RNA helicase (VIT_04s0008g05330) in Vitis vinifera

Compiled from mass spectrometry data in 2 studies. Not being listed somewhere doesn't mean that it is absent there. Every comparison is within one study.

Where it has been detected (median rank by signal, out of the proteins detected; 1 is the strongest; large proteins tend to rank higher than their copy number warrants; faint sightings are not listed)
* young leaf  #390 of 2400 (1 study)
* young leaf (Vitis vinifera with Grapevine red blotch virus)  #400 of 2400 (1 study)
* leaf  #500 of 2900 (1 study)
* leaf (Vitis vinifera with Grapevine red blotch virus)  #510 of 3000 (1 study)
* leaf petiole (Vitis vinifera with Grapevine red blotch virus)  #1400 of 4000 (1 study)
* leaf petiole  #1500 of 3900 (1 study)

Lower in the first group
* veraison vs pre-veraison, in berry mesocarp of Niagara Rosada grapevine: 3.1x (n=3)